== TBC1 domain family member 17 (Tbc1d17), Mus musculus ==

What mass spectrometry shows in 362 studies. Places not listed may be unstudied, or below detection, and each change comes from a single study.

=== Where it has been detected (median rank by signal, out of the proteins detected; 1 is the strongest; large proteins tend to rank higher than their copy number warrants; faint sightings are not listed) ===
- ovary — no. 820 of 7900 (1 study)
- nucleus pulposus — no. 920 of 4300 (1 study)
- MII oocytes — no. 1300 of 5200 (2 studies, 660 to 1900)
- lens fiber cells — no. 890 of 2300 (1 study)
- MIN6 cells — no. 1400 of 5600 (2 studies, 880 to 2000)
- small intestine — no. 1700 of 6900 (1 study)
- sciatic nerve — no. 1800 of 6400 (5 studies, 1700 to 2600)
- granulosa cells — no. 1300 of 3200 (1 study)
- quadriceps muscle — no. 1600 of 4700 (2 studies, 1100 to 2000)
- somites — no. 2100 of 7500 (1 study)
- posterior presomitic mesoderm — no. 2100 of 7400 (1 study)
- morula — no. 1600 of 4300 (2 studies, 1100 to 2100)
- activated CD4+ T cells — no. 1700 of 4600 (2 studies, 1600 to 1800)
- midbrain — no. 1800 of 5100 (1 study)
- anterior presomitic mesoderm — no. 2300 of 7500 (1 study)
- spinal cord stem cell cultures — no. 2300 of 7700 (1 study)
- reticulocytes — no. 1200 of 1900 (1 study)
- inhibitory forebrain neurons — no. 1700 of 3800 (1 study)
- dorsal root ganglion macrophages — no. 1200 of 1900 (1 study)
- naive CD4+ T cells — no. 1700 of 3800 (1 study)
- IMG microglial cells — no. 2400 of 7700 (2 studies, 1300 to 3500)
- dentate gyrus — no. 1900 of 4700 (1 study)
- glomeruli — no. 2700 of 9700 (1 study)
- dorsal root ganglion — no. 2500 of 7900 (3 studies, 1600 to 3700)
- pancreatic islets — no. 2500 of 7200 (4 studies, 2400 to 3500)
- head — no. 2200 of 5800 (1 study)
- C2C12 cells — no. 2300 of 6100 (2 studies, 2000 to 2600)
- bone marrow-derived macrophages — no. 2300 of 6200 (7 studies, 2200 to 3900)
- brain endothelial cells — no. 2500 of 7200 (1 study)
- kidney glomerulus — no. 2700 of 8800 (1 study)
- cortical astrocytes — no. 2400 of 6500 (1 study)
- triceps brachii muscle — no. 1300 of 2000 (1 study)
- blastocyst — no. 2100 of 5200 (2 studies, 1600 to 2700)
- C2C12 myotubes — no. 2200 of 5400 (2 studies, 620 to 3700)
- embryo — no. 2300 of 5700 (1 study)
- induced regulatory T cells — no. 1800 of 3800 (1 study)
- thoracic aorta — no. 2700 of 7900 (1 study)
- NIH-3T3 cells — no. 2400 of 6200 (4 studies, 1900 to 2600)
- peripheral nerve — no. 1600 of 2900 (1 study)
- gastrocnemius muscle — no. 1800 of 3800 (4 studies, 1600 to 2300)
- subcutaneous adipose tissue — no. 2400 of 6200 (2 studies, 1800 to 3000)
- Hoxb8-derived neutrophils — no. 1900 of 3900 (1 study)
- cerebral cortex — no. 2500 of 6800 (7 studies, 1900 to 3800)
- muscle — no. 1800 of 3500 (2 studies, 1600 to 2000)
- microglia — no. 2400 of 6300 (7 studies, 1900 to 3600)
- preosteoclasts — no. 2300 of 5600 (1 study)
- T cells — no. 2400 of 6100 (3 studies, 2200 to 3800)
- macrophages — no. 2300 of 5500 (2 studies, 1900 to 2700)
- bone marrow inflammatory monocytes — no. 2500 of 6700 (1 study)
- mIMCD3 cells — no. 2300 of 5400 (1 study)
- Neuro-2a cells — no. 2700 of 7200 (2 studies, 2300 to 3100)
- embryonic cerebral cortex — no. 2500 of 6200 (2 studies, 2300 to 2700)
- tail tendon — no. 1500 of 2300 (1 study)
- striatum — no. 2400 of 5700 (7 studies, 1700 to 3600)
- podocytes — no. 2800 of 7400 (1 study)
- retina — no. 2600 of 6700 (4 studies, 1600 to 4100)
- brain — no. 2500 of 5900 (30 studies, middle half 2200 to 3200)
- testis — no. 2800 of 7800 (4 studies, 2300 to 3200)
- MH22a cells — no. 2600 of 6300 (1 study)
- lens — no. 1800 of 3100 (2 studies)
- spinal cord macrophages — no. 3000 of 8400 (1 study)
- paw skin — no. 2700 of 6900 (2 studies, 2100 to 3300)
- soleus muscle — no. 2300 of 5000 (3 studies, 1800 to 3000)
- iKras PDAC cells — no. 2400 of 5100 (1 study)
- gonadal white adipocytes — no. 2900 of 7600 (1 study)
- mast cells — no. 2700 of 6600 (1 study)
- reprogrammed hepatocytes — no. 2100 of 3800 (1 study)
- CD4+ T cells — no. 2800 of 7100 (7 studies, 2300 to 3700)
- visceral adipose tissue — no. 2700 of 6300 (2 studies, 2400 to 3000)
- lymph node fibroblastic reticular cells — no. 1800 of 2800 (1 study)
- skeletal muscle — no. 2200 of 4200 (6 studies, 1100 to 3400)
- Hoxb8 progenitor cells — no. 2400 of 4800 (1 study)
- neocortex — no. 2500 of 5100 (1 study)
- cardiac outflow tract — no. 2800 of 6200 (1 study)
- hippocampus — no. 2700 of 5800 (19 studies, middle half 2400 to 3000)
- tenocytes — no. 2800 of 6200 (1 study)
- cortex — no. 2900 of 6700 (1 study)
- proximal colon — no. 2700 of 5900 (1 study)
- CD8+ T cells — no. 2900 of 6800 (8 studies, middle half 2600 to 3000)
- muscle stem cells — no. 3000 of 6900 (1 study)
- splenic red pulp macrophages — no. 2900 of 6400 (1 study)
- distal colon — no. 2800 of 6000 (1 study)
- pancreas — no. 3100 of 7400 (2 studies, 2800 to 3500)
- bone marrow — no. 3200 of 7600 (2 studies, 3000 to 3300)
- retinal progenitor cells — no. 2500 of 4700 (1 study)
- NSC-34 cells — no. 2900 of 6300 (1 study)
- kidney — no. 2900 of 6600 (13 studies, middle half 2400 to 3400)
- mini-oocytes — no. 2800 of 6000 (1 study)
- embryonic fibroblasts — no. 3000 of 6700 (13 studies, middle half 2400 to 3300)
- peritoneal macrophages — no. 3000 of 6800 (1 study)
- corpus callosum — no. 2600 of 5100 (2 studies, 2300 to 2900)
- BV-2 cells — no. 3300 of 8100 (1 study)
- hypothalamus — no. 3000 of 6700 (4 studies, 2100 to 3500)
- dentate gyrus granule cell layer — no. 2300 of 3700 (1 study)
- liver sinusoidal endothelial cells — no. 3000 of 6500 (1 study)
- immortalized bone marrow-derived macrophages — no. 2700 of 5400 (2 studies, 2300 to 3200)
- primary neurons — no. 3600 of 9200 (1 study)
- primary myoblasts — no. 2900 of 6000 (1 study)
- RAW264.7 cells — no. 2900 of 5700 (2 studies)
- activated B cells — no. 3300 of 7800 (2 studies, 3100 to 3500)
- adipose tissue — no. 3000 of 6500 (1 study)
- spinal cord neural stem cells — no. 2800 of 5400 (1 study)
- epididymal white adipose tissue — no. 3000 of 6200 (3 studies, 2200 to 3500)
- embryo head — no. 3300 of 7400 (1 study)
- spleen — no. 3100 of 6600 (11 studies, middle half 2700 to 3200)
- heart left ventricle — no. 2700 of 5100 (1 study)
- thalamus — no. 3600 of 8800 (1 study)
- neural retina — no. 3000 of 6200 (2 studies, 3000 to 3100)
- cultured microglia — no. 3200 of 7000 (1 study)
- ileum — no. 3000 of 6100 (1 study)
- liver endothelial cells — no. 2500 of 4100 (1 study)
- calvarial osteoblasts — no. 2700 of 4800 (1 study)
- fibroblasts — no. 3500 of 7900 (1 study)
- Th2 cells — no. 3300 of 7200 (2 studies, 2800 to 3800)
- MutuDC cells — no. 2800 of 5200 (1 study)
- forebrain excitatory neurons — no. 2700 of 4700 (1 study)
- spleen B cells — no. 3100 of 5900 (2 studies, 2900 to 3200)
- cortical cultures (Mus musculus with Human alphaherpesvirus 1) — no. 2600 of 4100 (1 study)
- bEnd.3 cells — no. 2900 of 5300 (2 studies, 2600 to 3200)
- forearm bone — no. 3200 of 6400 (1 study)
- gastruloids — no. 3000 of 5500 (1 study)
- N9 microglia — no. 3200 of 6300 (1 study)
- pancreatic cancer cells — no. 3400 of 7100 (1 study)
- cerebellum — no. 3300 of 6600 (5 studies, 740 to 4000)
- gonadal adipose tissue — no. 3300 of 6400 (1 study)
- hematopoietic progenitor cells — no. 3400 of 6600 (1 study)
- lymph node T cells — no. 3500 of 7000 (1 study)
- subcutaneous white adipose tissue — no. 3300 of 6100 (3 studies, 2000 to 3300)
- MEF cells — no. 3000 of 5100 (1 study)
- LM3 cells — no. 3200 of 5800 (1 study)
- round spermatids — no. 3300 of 6100 (2 studies)
- glomerulus — no. 3600 of 7200 (2 studies, 2400 to 4800)
- liver — no. 3200 of 5600 (47 studies, middle half 2700 to 3400)
- B16-F10 cells — no. 3600 of 7400 (1 study)
- embryonic stem cells — no. 3400 of 6400 (9 studies, middle half 3300 to 3600)
- femur — no. 3400 of 6200 (1 study)
- prefrontal cortex — no. 3200 of 5600 (4 studies, 2800 to 3600)
- lung — no. 3500 of 6800 (10 studies, middle half 2700 to 3700)
- nucleus accumbens — no. 3200 of 5400 (1 study)
- bone marrow neutrophils — no. 2800 of 4200 (1 study)
- thymus — no. 3900 of 7900 (2 studies, 3800 to 3900)
- cortical cultures — no. 2800 of 4200 (1 study)
- calvaria — no. 2900 of 4600 (1 study)
- lung tumor — no. 3300 of 5500 (1 study)
- lung fibroblasts — no. 3700 of 7100 (1 study)
- kidney tubules — no. 3400 of 6100 (2 studies, 3300 to 3600)
- frontal cortex — no. 3300 of 5400 (2 studies, 2900 to 3600)
- B cells — no. 3700 of 6800 (2 studies, 3600 to 3700)
- skin fibroblasts — no. 3300 of 5400 (1 study)
- CGR8 cells — no. 3500 of 6000 (1 study)
- BMA3.1A7 cells — no. 3300 of 5500 (1 study)
- stomach — no. 3900 of 7700 (3 studies, 3800 to 4100)
- Hepa 1-6 cells — no. 4000 of 7800 (1 study)
- AML cells — no. 3400 of 5600 (1 study)
- bone marrow pro/pre-B cells — no. 2900 of 4200 (1 study)
- B16 cells — no. 3400 of 5600 (1 study)
- pelvis — no. 3600 of 6100 (1 study)
- cortical neurons (Mus musculus with West Nile virus) — no. 3200 of 4800 (1 study)
- Paneth cells (Mus musculus with Salmonella enterica) — no. 3100 of 4600 (1 study)
- cancer-associated fibroblasts — no. 3400 of 5500 (1 study)
- forebrain — no. 4000 of 7600 (1 study)
- J774A.1 cells — no. 3600 of 5900 (1 study)
- brown adipose tissue — no. 3600 of 6000 (5 studies, 1900 to 4200)
- naive CD8+ T cells — no. 3200 of 4700 (2 studies, 3000 to 3400)
- γδT17 cells — no. 3600 of 6100 (1 study)
- sperm — no. 3100 of 4600 (2 studies, 2900 to 3400)
- blood progenitor cells — no. 4200 of 8300 (1 study)
- peritoneal exudate cells — no. 3200 of 4700 (1 study)
- aorta — no. 3300 of 4800 (1 study)
- pericytes — no. 3400 of 5000 (1 study)
- hippocampal neurons — no. 4100 of 7300 (2 studies, 3600 to 4600)
- diaphragm — no. 3800 of 6100 (1 study)
- intestinal epithelial cells — no. 4100 of 7300 (1 study)
- colon — no. 4400 of 8200 (4 studies, 1800 to 4700)
- small cell lung cancer cells — no. 3700 of 5700 (1 study)
- hepatoma cells — no. 4500 of 8600 (1 study)
- spermatogonia — no. 4200 of 7300 (1 study)
- heart — no. 3800 of 6000 (5 studies, 2300 to 4700)
- lung adenocarcinoma cells — no. 3700 of 5500 (1 study)
- cortical neurons — no. 4000 of 6500 (4 studies, 3200 to 5400)
- large intestine — no. 4300 of 7300 (1 study)
- astrocytes — no. 4200 of 6800 (2 studies, 3800 to 4700)
- spermatocytes — no. 4300 of 7000 (1 study)
- blood myeloid cells — no. 4100 of 6000 (1 study)
- colon epithelial cells — no. 4700 of 7700 (1 study)
- cytotoxic T cells — no. 4500 of 6800 (2 studies)
- hepatocytes — no. 5000 of 7700 (2 studies, 4800 to 5200)
- intestine — no. 5500 of 8000 (1 study)

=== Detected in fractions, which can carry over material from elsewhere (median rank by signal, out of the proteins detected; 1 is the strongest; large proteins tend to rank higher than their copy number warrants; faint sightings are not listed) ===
- brain and spinal cord, myelin — no. 330 of 4400 (1 study)
- T-cell blasts, exosomes — no. 670 of 3500 (1 study)
- bone marrow, cytoplasm — no. 2000 of 7300 (1 study)
- striatum, synaptosomes — no. 2200 of 7800 (1 study)
- cerebral cortex, cytosol — no. 2400 of 8200 (1 study)

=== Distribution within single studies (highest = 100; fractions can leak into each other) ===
- brain 100, spleen 76, bone marrow 76, lung 74, down to large intestine 44
- fractions of neural stem cells: cytosol 100, whole 67, nucleus 17
- fractions of 4T1 cells: 2800 g pellet 100, large extracellular vesicles 66, blebbisomes 44, small extracellular vesicles 41, down to motile vesicles 14

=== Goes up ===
- Lonp1 siRNA knockdown (48 h) vs non-targeting siRNA — immortalized mouse embryonic fibroblasts — quantified only in LONP1 KD (n=3)
- 72 h vs 0 h — mouse embryonic stem cell-derived gastruloids — 1.7-fold (n=3)
- 96 h vs 0 h — mouse embryonic stem cell-derived gastruloids — 2-fold (n=3)
- 120 h vs 0 h — mouse embryonic stem cell-derived gastruloids — 1.5-fold (n=3)
- day 4 neutrophils vs day 0 progenitors, control cells — neutrophils differentiated from mouse Hoxb8 cells for 4 days vs mouse Hoxb8 cell-derived progenitors, before differentiation — 1.5-fold (n=3)
- hepatocyte-specific Atg7 knockout vs control — cytoplasmic fraction of livers from 3-month-old C57BL/6 mice — 2.6-fold
- hepatocyte Atg7 knockout with p62 S351A vs control — cytoplasmic fraction of livers from 3-month-old C57BL/6 mice — 2.4-fold
- hepatocyte Atg7 knockout with p62 T352A vs control — cytoplasmic fraction of livers from 3-month-old C57BL/6 mice — 1.5-fold
- beta-cell Vps41 knockout vs floxed control — pancreatic islets of female mice — 1.8-fold (n=3)
- Tekt5 knockout vs wild type — epididymal spermatozoa of adult C57BL/6J mice — 5.7-fold (n=3)

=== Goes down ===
- LPS and IL-4 (24 h) vs naive — CD19+ B cells sorted from lymph nodes of adult C57BL/6 mice — 1.7-fold (n=3)
- anti-CD40 + IL-4 (40 h) vs naive — B cells purified from lymph nodes of adult C57BL/6 mice — 1.9-fold (n=3)
- DSS colitis day 80 vs healthy — decellularized extracellular matrix of colon from mice — 2-fold (n=5)
- wild-type C. rodentium-attached cells (6 dpi) vs uninfected — EpCAM+ colonic epithelial cells sorted from distal colon of C57BL/6 mice — 2.2-fold (n=3)
- CRM12 C. rodentium-attached cells (6 dpi) vs uninfected — EpCAM+ colonic epithelial cells sorted from distal colon of C57BL/6 mice — 2.1-fold (n=3)
- COX10 knockout vs wild type — gastrocnemius muscle of adult male mice — 2.2-fold (n=3)
- wild-type Citrobacter rodentium infection vs uninfected — intestinal epithelial cells isolated from the colon of mice — 1.5-fold (n=2)
- CDAHFD vs regular chow — liver of mice — 1.7-fold (n=6)
- p62 T352A knock-in vs p62 wild type, both with hepatocyte Atg7 knockout — cytoplasmic fraction of livers from 3-month-old C57BL/6 mice — 1.7-fold
- valinomycin vs vehicle — mouse NIH-3T3 fibroblasts — 2.4-fold (n=3)
- exercise training vs sedentary — triceps muscle of mice — 1.6-fold (n=5)

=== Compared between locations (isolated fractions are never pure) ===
- MoVes vs large EVs — extracellular vesicles from mouse 4T1 breast cancer cells — 5.2-fold lower (n=3)
- kidney vs brain — Mus musculus — 1.5-fold lower (n=2)
- liver vs brain — Mus musculus — 1.3-fold lower (n=2)
- nucleus vs whole cell input — mouse neural stem cells — 3.9-fold lower (n=4)
- nucleus vs cytosol — mouse neural stem cells — 6-fold lower (n=4)
- exosomes vs parental cell lysate — Mus musculus T-cell blasts — 48-fold higher (n=3)
- thymus vs spleen — Mus musculus — 1.6-fold lower (n=3)

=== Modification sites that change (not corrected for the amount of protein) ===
- S20 phosphorylation (Q8BYH7): 32 °C vs 37 °C, both in 350 mOsm/l medium — quiescent primary lung fibroblasts from mice, grown to confluence in culture — 2-fold lower (n=2)
- S602 phosphorylation (Q8BYH7): Fgfr2 lacking exon 18 overexpression vs GFP — mouse NMuMG mammary epithelial cells stably expressing the indicated construct — 3.5-fold lower (n=4)
- S602 phosphorylation (Q8BYH7): Fgfr2 lacking exon 18 vs full-length Fgfr2 — mouse NMuMG mammary epithelial cells stably expressing the indicated construct — 3.3-fold lower (n=4)
- S604 phosphorylation (Q8BYH7): Fgfr2 lacking exon 18 overexpression vs GFP — mouse NMuMG mammary epithelial cells stably expressing the indicated construct — 3.2-fold lower (n=4)
- S604 phosphorylation (Q8BYH7): Fgfr2 lacking exon 18 vs full-length Fgfr2 — mouse NMuMG mammary epithelial cells stably expressing the indicated construct — 2.8-fold lower (n=4)
- S604 phosphorylation (Q8BYH7): Fgfr2 lacking exon 18 fused to Bicc1 vs full-length Fgfr2 fused to Bicc1 — mouse NMuMG mammary epithelial cells stably expressing the indicated construct — 2.5-fold lower (n=3)
- S608 phosphorylation (Q8BYH7): JAK2 V617F vs wild-type JAK2, both untreated — mouse Ba/F3 pro-B cells expressing JAK2 — 2.6-fold higher (n=4)
- S608 phosphorylation (Q8BYH7): ruxolitinib and EPO vs EPO alone, wild-type JAK2 — mouse Ba/F3 pro-B cells expressing JAK2 — 2.1-fold lower (n=4)
- S608 phosphorylation (Q8BYH7): 72 h of epiblast-like cell induction vs untreated — mouse embryonic stem cells (E14TG2a) differentiated towards epiblast-like cells — 3.6-fold higher (n=4)
- S608 phosphorylation (Q8BYH7): Fgfr2 lacking exon 18 overexpression vs GFP — mouse NMuMG mammary epithelial cells stably expressing the indicated construct — 2.2-fold lower (n=4)
- S608 phosphorylation (Q8BYH7): Fgfr2 lacking exon 18 vs full-length Fgfr2 — mouse NMuMG mammary epithelial cells stably expressing the indicated construct — 2.2-fold lower (n=4)